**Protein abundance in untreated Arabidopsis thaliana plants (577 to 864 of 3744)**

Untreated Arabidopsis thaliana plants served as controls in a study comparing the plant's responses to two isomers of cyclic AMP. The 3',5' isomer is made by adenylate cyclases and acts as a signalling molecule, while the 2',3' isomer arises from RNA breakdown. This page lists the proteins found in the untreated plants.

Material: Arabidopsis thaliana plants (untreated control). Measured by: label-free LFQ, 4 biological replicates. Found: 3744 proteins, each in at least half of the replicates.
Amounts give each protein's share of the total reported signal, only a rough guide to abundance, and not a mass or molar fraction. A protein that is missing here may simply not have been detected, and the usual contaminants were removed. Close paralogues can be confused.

577. CCT2 – T-complex protein 1 subunit beta	0.03%
578. SBP1 – Selenium-binding protein 1	0.03%
579. UCR1-1/UCR1-2 – Cytochrome b-c1 complex subunit Rieske-1, mitochondrial	0.03%
580. RPS11A – Small ribosomal subunit protein uS17z	0.03%
581. CSP41A – Chloroplast stem-loop binding protein of 41 kDa a, chloroplastic	0.029%
582. RPL15 – Large ribosomal subunit protein uL15c	0.029%
583. rpl2-A – Large ribosomal subunit protein uL2cz/uL2cy	0.029%
584. NRS/ER – Bifunctional dTDP-4-dehydrorhamnose 3,5-epimerase/dTDP-4-dehydrorhamnose reductase	0.029%
585. RPT2A/RPT2B – 26S proteasome regulatory subunit 4 homolog A	0.029%
586. At2g40660 – Nucleic acid-binding, OB-fold-like protein	0.029%
587. ALDH7B4 – Aldehyde dehydrogenase family 7 member B4	0.029%
588. PDX13 – Pyridoxal 5'-phosphate synthase subunit PDX1.3	0.029%
589. TRXM2 – Thioredoxin M2, chloroplastic	0.029%
590. PUMP1 – Mitochondrial uncoupling protein 1	0.029%
591. CLPR4 – ATP-dependent Clp protease proteolytic subunit-related protein 4, chloroplastic	0.029%
592. RPL21 – Large ribosomal subunit protein bL21c	0.028%
593. EMB1467 – NADH dehydrogenase [ubiquinone] iron-sulfur protein 1, mitochondrial	0.028%
594. At1g71500 – PhotoSystem B protein 33, Light-harvesting-like 8	0.028%
595. ATJ2 – Chaperone protein dnaJ 2	0.028%
596. ACR11 – ACT domain-containing protein ACR11	0.028%
597. RABH1B – Ras-related protein RABH1b	0.028%
598. TWN2 – Valine--tRNA ligase, mitochondrial 1	0.028%
599. PGI1 – Glucose-6-phosphate isomerase 1, chloroplastic	0.028%
600. SDH – Sorbitol dehydrogenase	0.028%
601. At1g21440 – At1g21440	0.028%
602. RPL38A – Large ribosomal subunit protein eL38z/eL38y	0.028%
603. UGD2 – UDP-glucose 6-dehydrogenase 2	0.028%
604. BTR1 – Protein BTR1	0.028%
605. CP29B – RNA-binding protein CP29B, chloroplastic	0.028%
606. KPNB1 – Importin subunit beta-1	0.028%
607. RPL27C – Large ribosomal subunit protein eL27x	0.028%
608. RPL19A – Large ribosomal subunit protein eL19x	0.028%
609. PAB2 – Polyadenylate-binding protein 2	0.028%
610. At3g52300 – ATP synthase subunit d, mitochondrial	0.028%
611. JAL33 – Jacalin-related lectin 33	0.028%
612. At5g08300 – Succinate--CoA ligase [ADP-forming] subunit alpha-1, mitochondrial	0.028%
613. RPS16-1 – Small ribosomal subunit protein bS16cy	0.028%
614. RPS9 – Small ribosomal subunit protein uS9c	0.027%
615. At1g22410 – Phospho-2-dehydro-3-deoxyheptonate aldolase	0.027%
616. PDH-E1 ALPHA – Pyruvate dehydrogenase E1 component subunit alpha-3, chloroplastic	0.027%
617. SDH5 – Succinate dehydrogenase subunit 5, mitochondrial	0.027%
618. VHA-H – V-type proton ATPase subunit H	0.027%
619. PAP3 – Probable plastid-lipid-associated protein 3, chloroplastic	0.027%
620. At5g05010 – Coatomer subunit delta	0.027%
621. RPS24B – Small ribosomal subunit protein eS24y	0.027%
622. CURT1A – Protein CURVATURE THYLAKOID 1A, chloroplastic	0.027%
623. PAE1 – Proteasome subunit alpha type-5-A	0.027%
624. PRS4 – Ribose-phosphate pyrophosphokinase 4	0.027%
625. RPL11 – Large ribosomal subunit protein uL11c	0.027%
626. DHQS – 3-dehydroquinate synthase, chloroplastic	0.027%
627. accD – Acetyl-coenzyme A carboxylase carboxyl transferase subunit beta, chloroplastic	0.027%
628. RPS7A – Small ribosomal subunit protein eS7z	0.027%
629. At2g21870 – Probable ATP synthase 24 kDa subunit, mitochondrial	0.027%
630. RPS20 – Small ribosomal subunit protein bS20c	0.027%
631. CALS12 – Callose synthase 12	0.027%
632. RPS12C – Small ribosomal subunit protein eS12y	0.027%
633. At5g26710 – Glutamate--tRNA ligase, cytoplasmic	0.027%
634. PAA1 – Proteasome subunit alpha type-6-A	0.027%
635. FKBP62 – Peptidyl-prolyl cis-trans isomerase FKBP62	0.027%
636. VHA-D – V-type proton ATPase subunit D	0.026%
637. AKR4C8 – Aldo-keto reductase family 4 member C8	0.026%
638. RRF – Ribosome-recycling factor, chloroplastic	0.026%
639. DRP2B – Dynamin-2B	0.026%
640. At2g21250 – NAD(P)-linked oxidoreductase superfamily protein	0.026%
641. PER22 – Peroxidase 22	0.026%
642. RPS7B – Small ribosomal subunit protein eS7y	0.026%
643. AKR2A – Ankyrin repeat domain-containing protein 2A	0.026%
644. HXK1 – Hexokinase-1	0.026%
645. PBF1 – Proteasome subunit beta type-1	0.026%
646. PPI1 – Proton pump-interactor 1	0.026%
647. LACS4 – Long chain acyl-CoA synthetase 4	0.026%
648. BGLU44 – Beta-glucosidase 44	0.026%
649. EMB1144 – Chorismate synthase, chloroplastic	0.026%
650. At1g24360 – 3-oxoacyl-[acyl-carrier-protein] reductase, chloroplastic	0.026%
651. At5g25754 – Eukaryotic translation initiation factor 3 subunit L	0.025%
652. rps8 – Small ribosomal subunit protein uS8c	0.025%
653. DHAR3 – Glutathione S-transferase DHAR3, chloroplastic	0.025%
654. NTR2 – Thioredoxin reductase 2	0.025%
655. PER45 – Peroxidase 45	0.025%
656. AT1G48860.2 – 5-enolpyruvylshikimate-3-phosphate synthase	0.025%
657. PAG1 – Proteasome subunit alpha type-3	0.025%
658. FIB2 – rRNA 2'-O-methyltransferase fibrillarin 2	0.025%
659. LHCA2 – Photosystem I chlorophyll a/b-binding protein 2, chloroplastic	0.025%
660. RH11 – DEAD-box ATP-dependent RNA helicase 11	0.025%
661. CPK3 – Calcium-dependent protein kinase 3	0.025%
662. GAL1 – Galactokinase	0.025%
663. AT5G44020.1	0.025%
664. RACK1B – Small ribosomal subunit protein RACK1y	0.025%
665. CINV1 – Alkaline/neutral invertase CINV1	0.025%
666. AT4G38220 – aquaporin interactor	0.025%
667. PHS2 – Alpha-glucan phosphorylase 2, cytosolic	0.025%
668. CHLH – Magnesium-chelatase subunit ChlH, chloroplastic	0.025%
669. ERD14 – Dehydrin ERD14	0.025%
670. ALDH5F1 – Succinate-semialdehyde dehydrogenase, mitochondrial	0.025%
671. At2g20360 – NADH dehydrogenase [ubiquinone] 1 alpha subcomplex subunit 9, mitochondrial	0.025%
672. At3g12390 – Nascent polypeptide-associated complex subunit alpha-like protein 1	0.025%
673. PMDH2 – Malate dehydrogenase 2, peroxisomal	0.025%
674. AIG2B – Protein AIG2 B	0.024%
675. GLN1-3 – Glutamine synthetase cytosolic isozyme 1-3	0.024%
676. RPN5A/RPN5B – 26S proteasome non-ATPase regulatory subunit 12 homolog A	0.024%
677. DGR2 – Protein DUF642 L-GALACTONO-1,4-LACTONE-RESPONSIVE GENE 2	0.024%
678. ML3 – MD-2-related lipid-recognition protein 3	0.024%
679. CARA – Carbamoyl phosphate synthase small chain, chloroplastic	0.024%
680. EMB3004 – Bifunctional 3-dehydroquinate dehydratase/shikimate dehydrogenase, chloroplastic	0.024%
681. At4g10320 – Isoleucine--tRNA ligase, cytoplasmic	0.024%
682. DOX1 – Alpha-dioxygenase 1	0.024%
683. CLPB3 – Chaperone protein ClpB3, chloroplastic	0.024%
684. PAB4 – Polyadenylate-binding protein 4	0.024%
685. ALDH12A1 – Delta-1-pyrroline-5-carboxylate dehydrogenase 12A1, mitochondrial	0.024%
686. E1 ALPHA – Pyruvate dehydrogenase E1 component subunit alpha-1, mitochondrial	0.024%
687. RPL37AC/RPL37AB – Large ribosomal subunit protein eL43y	0.024%
688. AT3G52500.1	0.024%
689. MFP2 – Peroxisomal fatty acid beta-oxidation multifunctional protein MFP2	0.024%
690. EMB3003 – Dihydrolipoyllysine-residue acetyltransferase component 5 of pyruvate dehydrogenase complex, chloroplastic	0.024%
691. STR1 – Thiosulfate/3-mercaptopyruvate sulfurtransferase 1, mitochondrial	0.024%
692. PER12 – Peroxidase 12	0.024%
693. PDX11 – Pyridoxal 5'-phosphate synthase subunit PDX1.1	0.024%
694. RPT3 – 26S proteasome regulatory subunit 6B homolog	0.024%
695. APT1 – Adenine phosphoribosyltransferase 1, chloroplastic	0.023%
696. SDH2-1 – Succinate dehydrogenase [ubiquinone] iron-sulfur subunit 1, mitochondrial	0.023%
697. CML13 – Probable calcium-binding protein CML13	0.023%
698. RPL34B – Large ribosomal subunit protein eL34y	0.023%
699. GRF8 – 14-3-3-like protein G-BOX factor 14 kappa	0.023%
700. APA1 – Aspartic proteinase A1	0.023%
701. ADF3 – Actin-depolymerizing factor 3	0.023%
702. RPS17 – Small ribosomal subunit protein uS17c	0.023%
703. RPN2A – 26S proteasome non-ATPase regulatory subunit 1 homolog A	0.023%
704. PFP-ALPHA2 – Pyrophosphate--fructose 6-phosphate 1-phosphotransferase subunit alpha 2	0.023%
705. GLB1 – Nitrogen regulatory protein P-II homolog	0.023%
706. CLPP5 – ATP-dependent Clp protease proteolytic subunit 5, chloroplastic	0.023%
707. At3g58140 – Phenylalanine--tRNA ligase, chloroplastic/mitochondrial	0.023%
708. RPN3A – 26S proteasome non-ATPase regulatory subunit 3 homolog A	0.023%
709. CLPR3 – ATP-dependent Clp protease proteolytic subunit-related protein 3, chloroplastic	0.023%
710. SOT16 – Cytosolic sulfotransferase 16	0.023%
711. At3g20820 – Leucine-rich repeat-containing N-terminal plant-type domain-containing protein	0.023%
712. HOP2 – Hsp70-Hsp90 organizing protein 2	0.023%
713. ALDH3F1 – Aldehyde dehydrogenase family 3 member F1	0.023%
714. VHA-d1 – V-type proton ATPase subunit d1	0.023%
715. CPSF160 – Cleavage and polyadenylation specificity factor subunit 1	0.023%
716. CYC1-1 – Cytochrome c1 1, heme protein, mitochondrial	0.023%
717. ATX1 – Copper transport protein ATX1	0.023%
718. SHM3 – Serine hydroxymethyltransferase 3, chloroplastic	0.023%
719. PKP2 – Plastidial pyruvate kinase 2	0.023%
720. At5g08530 – NADH dehydrogenase [ubiquinone] flavoprotein 1, mitochondrial	0.022%
721. AIM1 – Peroxisomal fatty acid beta-oxidation multifunctional protein AIM1	0.022%
722. RANBP1A – Ran-binding protein 1 homolog a	0.022%
723. ASNAP2 – Alpha-soluble NSF attachment protein 2	0.022%
724. UP3 – Stress-response A/B barrel domain-containing protein UP3	0.022%
725. GLN1-1 – Glutamine synthetase cytosolic isozyme 1-1	0.022%
726. RD21A – Cysteine proteinase RD21A	0.022%
727. PME18 – Pectinesterase/pectinesterase inhibitor 18	0.022%
728. LOX1 – Linoleate 9S-lipoxygenase 1	0.022%
729. RPL6A – Large ribosomal subunit protein eL6z	0.022%
730. OEP161 – Outer envelope pore protein 16-1, chloroplastic	0.022%
731. At1g16350 – Inosine-5'-monophosphate dehydrogenase 2	0.022%
732. PYD1 – Dihydropyrimidine dehydrogenase (NADP(+)), chloroplastic	0.022%
733. At1g67280 – Probable lactoylglutathione lyase, chloroplastic	0.022%
734. OASC – Cysteine synthase, mitochondrial	0.022%
735. OXP1 – 5-oxoprolinase 1	0.022%
736. CHLM – Magnesium protoporphyrin IX methyltransferase, chloroplastic	0.022%
737. BXL4 – Beta-D-xylosidase 4	0.022%
738. GWD3 – Phosphoglucan, water dikinase, chloroplastic	0.022%
739. At1g30630 – Coatomer subunit epsilon-1	0.022%
740. GAD1 – Glutamate decarboxylase 1	0.022%
741. SYNC1 – Asparagine--tRNA ligase, cytoplasmic 1	0.022%
742. LHCB3 – Chlorophyll a-b binding protein 3, chloroplastic	0.022%
743. At2g21160 – Translocon-associated protein subunit alpha	0.022%
744. ACO4 – 1-aminocyclopropane-1-carboxylate oxidase 4	0.021%
745. EMB1027 – Arginine--tRNA ligase, chloroplastic/mitochondrial	0.021%
746. XTH7 – Probable xyloglucan endotransglucosylase/hydrolase protein 7	0.021%
747. COR47 – Dehydrin COR47	0.021%
748. ARGAH2 – Arginase 2, chloroplastic/mitochondrial	0.021%
749. At5g14590 – Isocitrate dehydrogenase [NADP], chloroplastic/mitochondrial	0.021%
750. ASA1 – Anthranilate synthase alpha subunit 1, chloroplastic	0.021%
751. LAP2 – Leucine aminopeptidase 2, chloroplastic	0.021%
752. CSP2 – Cold shock protein 2	0.021%
753. ACX3 – Acyl-coenzyme A oxidase 3, peroxisomal	0.021%
754. RPL29 – Large ribosomal subunit protein uL29c	0.021%
755. At1g54780 – UPF0603 protein At1g54780, chloroplastic	0.021%
756. At1g74260 – Probable phosphoribosylformylglycinamidine synthase, chloroplastic/mitochondrial	0.021%
757. RPS3C – Small ribosomal subunit protein uS3x	0.021%
758. At5g11560 – ER membrane protein complex subunit 1	0.021%
759. EMB2360 – Glutathione reductase, chloroplastic	0.021%
760. PRF2 – Profilin-2	0.021%
761. RPN12A – 26S proteasome non-ATPase regulatory subunit 8 homolog A	0.021%
762. VLN3 – Villin-3	0.021%
763. RPS10 – Small ribosomal subunit protein uS10c	0.021%, detected in 3 of 4
764. PFP-ALPHA1 – Pyrophosphate--fructose 6-phosphate 1-phosphotransferase subunit alpha 1	0.021%
765. SYT1 – Synaptotagmin-1	0.021%
766. UMK3 – UMP-CMP kinase 3	0.021%
767. RPN9A – 26S proteasome non-ATPase regulatory subunit 13 homolog A	0.021%
768. At1g52740/H2AV/At2g38810/… – Probable histone H2A variant 3	0.021%
769. AT3G53750.2 – actin 3	0.021%
770. SSU1 – 3-isopropylmalate dehydratase small subunit 1	0.021%
771. At2g43590 – Endochitinase At2g43590	0.021%
772. rps4 – Small ribosomal subunit protein uS4c	0.02%
773. DPE2 – 4-alpha-glucanotransferase DPE2	0.02%
774. ACLA-3 – ATP-citrate synthase alpha chain protein 3	0.02%
775. PPOX1 – Protoporphyrinogen oxidase 1, chloroplastic	0.02%
776. PGD3 – 6-phosphogluconate dehydrogenase, decarboxylating 3, chloroplastic	0.02%
777. At1g76160 – SKU5 similar 5	0.02%
778. At5g10920 – Argininosuccinate lyase, chloroplastic	0.02%
779. ISPG – 4-hydroxy-3-methylbut-2-en-1-yl diphosphate synthase (ferredoxin), chloroplastic	0.02%
780. RPS12A – Small ribosomal subunit protein eS12z	0.02%
781. RPS15A – Small ribosomal subunit protein uS19u	0.02%
782. ASP3 – Aspartate aminotransferase 3, chloroplastic	0.02%
783. TIC55 – Protein TIC 55, chloroplastic	0.02%
784. LPD2 – Dihydrolipoyl dehydrogenase 2, chloroplastic	0.02%
785. RGP2 – UDP-arabinopyranose mutase 2	0.02%
786. At4g22670 – FAM10 family protein At4g22670	0.02%
787. PP2A3 – Serine/threonine-protein phosphatase PP2A-3 catalytic subunit	0.02%
788. CBR2 – NADH-cytochrome b5 reductase-like protein	0.02%
789. At2g33220 – NADH dehydrogenase [ubiquinone] 1 alpha subcomplex subunit 13-B	0.02%
790. DAPF – Diaminopimelate epimerase, chloroplastic	0.02%
791. RPL24A – Large ribosomal subunit protein eL24z	0.02%
792. CAO – Signal recognition particle 43 kDa protein, chloroplastic	0.02%
793. OVA6 – Proline--tRNA ligase, chloroplastic/mitochondrial	0.019%
794. PBA1 – Proteasome subunit beta type-6	0.019%
795. ACC1 – Acetyl-CoA carboxylase 1	0.019%
796. CLPR1 – ATP-dependent Clp protease proteolytic subunit-related protein 1, chloroplastic	0.019%
797. TMN9 – Transmembrane 9 superfamily member 9	0.019%
798. ECR – Very-long-chain enoyl-CoA reductase	0.019%
799. PYRB – Aspartate carbamoyltransferase, chloroplastic	0.019%
800. CGS1 – Cystathionine gamma-synthase 1, chloroplastic	0.019%
801. CLPP6 – ATP-dependent Clp protease proteolytic subunit 6, chloroplastic	0.019%
802. At2g05830 – Methylthioribose-1-phosphate isomerase	0.019%
803. AT3G53990.1 – Universal stress protein	0.019%
804. IPP1 – Isopentenyl-diphosphate Delta-isomerase I, chloroplastic	0.019%
805. RHD3 – Protein ROOT HAIR DEFECTIVE 3	0.019%
806. MMT1 – Methionine S-methyltransferase	0.019%
807. AT5G38660 – ACCLIMATION OF PHOTOSYNTHESIS TO ENVIRONMENT	0.019%
808. AT2G30200.1 – EMBRYO DEFECTIVE 3147, malonyl CoA-ACP malonyltransferase	0.019%
809. MAM3 – Methylthioalkylmalate synthase 3, chloroplastic	0.019%
810. PHB2 – Prohibitin-2, mitochondrial	0.019%
811. rps18 – Small ribosomal subunit protein bS18c	0.019%, detected in 3 of 4
812. At1g56190 – Phosphoglycerate kinase 2, chloroplastic	0.019%
813. SQD1 – UDP-sulfoquinovose synthase, chloroplastic	0.019%
814. TOM40-1 – Mitochondrial import receptor subunit TOM40-1	0.019%
815. PSB27-1 – Photosystem II repair protein PSB27-H1, chloroplastic	0.019%
816. SSU2 – 3-isopropylmalate dehydratase small subunit 2	0.019%
817. At1g72550 – Phenylalanine--tRNA ligase beta subunit, cytoplasmic	0.019%
818. ILA – Protein ILITYHIA	0.019%
819. CYP83A1 – Cytochrome P450 83A1	0.019%
820. At1g03680 – Thioredoxin M1, chloroplastic	0.019%
821. DXR – 1-deoxy-D-xylulose 5-phosphate reductoisomerase, chloroplastic	0.019%
822. AIP1-2 – Actin-interacting protein 1-2	0.019%
823. VLN2 – Villin-2	0.019%
824. IMDH3 – 3-isopropylmalate dehydrogenase 3, chloroplastic	0.019%
825. DRT112 – Plastocyanin major isoform, chloroplastic	0.019%
826. PMM – Phosphomannomutase	0.019%
827. At3g23600 – Dienelactone hydrolase domain-containing protein	0.019%
828. NATA1 – L-ornithine N5-acetyltransferase NATA1	0.019%
829. RPT5A/RPT5B – 26S proteasome regulatory subunit 6A homolog A	0.019%
830. RPL4 – Large ribosomal subunit protein uL4c	0.019%
831. AT5G56350.1	0.019%
832. AHASS1 – Acetolactate synthase small subunit 1, chloroplastic	0.019%
833. LTP1 – Non-specific lipid-transfer protein 1	0.019%
834. NMT2 – Phosphoethanolamine N-methyltransferase 2	0.019%
835. ISS1 – Aromatic aminotransferase ISS1	0.019%
836. BIG5 – Brefeldin A-inhibited guanine nucleotide-exchange protein 5	0.019%
837. RPL18 – Large ribosomal subunit protein uL18c	0.019%
838. CDSP32 – Thioredoxin-like protein CDSP32, chloroplastic	0.018%
839. AT2G26740.1 – soluble epoxide hydrolase	0.018%
840. At5g24690 – Uncharacterized protein At5g24690	0.018%
841. XK2 – Xylulose kinase 2	0.018%
842. IBI1 – Aspartate--tRNA ligase 2, cytoplasmic	0.018%
843. QCR7-1 – Cytochrome b-c1 complex subunit 7-1, mitochondrial	0.018%
844. At2g44640 – Expressed protein	0.018%
845. ALDH10A8 – Aminoaldehyde dehydrogenase ALDH10A8, chloroplastic	0.018%
846. AER – NADPH-dependent oxidoreductase 2-alkenal reductase	0.018%
847. ABCE2 – ABC transporter E family member 2	0.018%
848. NAD-ME2 – NAD-dependent malic enzyme 2, mitochondrial	0.018%
849. ACX4 – Acyl-coenzyme A oxidase 4, peroxisomal	0.018%
850. PER37 – Peroxidase 37	0.018%
851. MIRO1 – Mitochondrial Rho GTPase 1	0.018%
852. RPS13 – Small ribosomal subunit protein uS13c	0.018%
853. SOX – Sulfite oxidase	0.018%
854. At5g24490 – 30S ribosomal protein	0.018%
855. CXE12 – Probable carboxylesterase 12	0.018%
856. PSAN – Photosystem I reaction center subunit N, chloroplastic	0.018%
857. PAF1 – Proteasome subunit alpha type-1-A	0.018%
858. ADG2 – Glucose-1-phosphate adenylyltransferase large subunit 1, chloroplastic	0.018%
859. GSA1 – Glutamate-1-semialdehyde 2,1-aminomutase 1, chloroplastic	0.018%
860. GLYR1 – Glyoxylate/succinic semialdehyde reductase 1	0.018%
861. HSP70-4 – Heat shock 70 kDa protein 4	0.018%
862. RH38 – DEAD-box ATP-dependent RNA helicase 38	0.018%
863. At1g63660 – GMP synthase [glutamine-hydrolyzing]	0.018%
864. BAG7 – BAG family molecular chaperone regulator 7	0.018%